## Mus musculus Eosinophil cationic protein 1 (Ear1)

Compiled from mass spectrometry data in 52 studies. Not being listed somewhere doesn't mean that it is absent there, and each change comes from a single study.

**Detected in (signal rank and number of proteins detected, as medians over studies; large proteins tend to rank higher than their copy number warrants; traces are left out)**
• blood myeloid cells: rank 21 of 6000 (1 study)
• lineage-negative bone marrow cells: rank 130 of 4000 (1 study)
• calvaria: rank 190 of 4600 (1 study)
• lung neutrophils: rank 270 of 3800 (1 study)
• urine: rank 91 of 420 (3 studies, 81 to 340)
• pelvis: rank 380 of 6100 (1 study)
• bone marrow: rank 290 of 2500 (3 studies, 130 to 340)
• femur: rank 370 of 3700 (2 studies, 190 to 540)
• forearm bone: rank 490 of 6400 (1 study)
• bronchoalveolar lavage fluid: rank 390 of 1900 (2 studies, 140 to 640)
• splenic red pulp macrophages: rank 920 of 6400 (1 study)
• bone marrow inflammatory monocytes: rank 1200 of 6700 (1 study)
• hepatocellular carcinoma tumor: rank 480 of 1100 (1 study)
• spleen: rank 1200 of 6100 (7 studies, 280 to 4600)
• liver-recruited macrophages: rank 1200 of 4600 (1 study)
• bone marrow-derived macrophages: rank 1100 of 3600 (3 studies, 840 to 4600)
• bone marrow neutrophils: rank 1400 of 3400 (1 study)
• stomach: rank 2100 of 7700 (1 study)
• subcutaneous white adipose tissue: rank 2100 of 6900 (2 studies, 1900 to 2300)
• lung: rank 2200 of 7300 (6 studies, 720 to 5100)
• synovial fluid cells: rank 1700 of 3100 (1 study)
• cecum: rank 2000 of 4200 (1 study)
• CD4+ T cells: rank 2600 of 6200 (2 studies, 1600 to 3600)
• intestine: rank 3000 of 7800 (2 studies, 2900 to 3100)
• thymus: rank 2700 of 5800 (2 studies, 1800 to 3600)
• preosteoclasts: rank 2800 of 5600 (1 study)
• colon: rank 3100 of 6400 (2 studies, 2600 to 3500)
• cortical GFP-negative cells: rank 3100 of 4700 (1 study)
• small intestine: rank 3900 of 6900 (1 study)
• glomerulus: rank 4200 of 6300 (1 study)
• blood progenitor cells: rank 5400 of 8300 (1 study)

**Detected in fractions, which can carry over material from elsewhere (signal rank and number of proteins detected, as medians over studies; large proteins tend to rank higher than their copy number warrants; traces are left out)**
• bone marrow neutrophils, neutrophil extracellular traps: rank 480 of 4600 (1 study)
• bone marrow neutrophils, neutrophil extracellular traps (Mus musculus with SFTS virus): rank 650 of 4200 (1 study)

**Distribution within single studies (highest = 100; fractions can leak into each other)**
• lung 100, spleen 43, thymus 16

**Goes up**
• distal colon of mice | treated vs untreated | quantified only in distal colon treated (n=8)
• liver of mice | CDAHFD vs regular chow | 3.2-fold (n=6)
• lungs of adult mice with doxycycline-inducible Nedd4-2 deletion in lung epithelial cells and littermate controls | Nedd4-2 conditional knockout vs control, both on vehicle food | 2.2-fold (n=8)
• lung of adult C57BL/6J mice | Adh5 knockout vs wild type, both bleomycin-treated | 1.5-fold (n=3)
• proximal colon of mice | treated vs untreated | quantified only in proximal colon treated (n=8)
• right ventricle of mice | Pkp2 conditional knockout vs control | 1.4-fold (n=5)
• sciatic nerve of 4-week-old male mice | spared nerve injury vs sham surgery, 7 days after | 1.9-fold (n=6)
• sciatic nerve of 4-week-old male mice | spared nerve injury vs sham surgery, 14 days after | 3.1-fold (n=6)
• spleen of C57BL/6J mice | 4 weeks vs 1 week of age | 2.3-fold (n=10)
• urine of mice | IL-33 (day 12) vs PBS | 5.3-fold (n=3)
• urine of mice | IL-33 (day 19) vs PBS | 11-fold (n=3)

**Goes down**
• FACS-sorted blood progenitor cells from mice | GATA-2 -77 enhancer mutant vs wild type | 12-fold (n=3)
• CD8+ T cells from wild-type mice | CD3/CD28 stimulation for 48 h vs not stimulated, Foxk1 knockout | quantified only in KO unstimulated (n=4)
• liver of C57BL/6J mice | 4 weeks vs 1 week of age | 5.8-fold (n=10)
• subcutaneous white adipose tissue of adult male C57BL/6 mice | high-fat diet vs control diet | 2-fold (n=6)
• subcutaneous white adipose tissue of adult male C57BL/6 mice | high-fat diet in low responders vs control diet | 2.1-fold (n=5)
• subcutaneous white adipose tissue of male C57BL/6J mice | cold (5 °C) vs thermoneutral (30 °C), 3 weeks | 2.2-fold (n=5)

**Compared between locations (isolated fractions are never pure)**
• Mus musculus | lung vs kidney | quantified only in lung (n=3)
• Mus musculus | thymus vs spleen | 2.8-fold lower (n=3)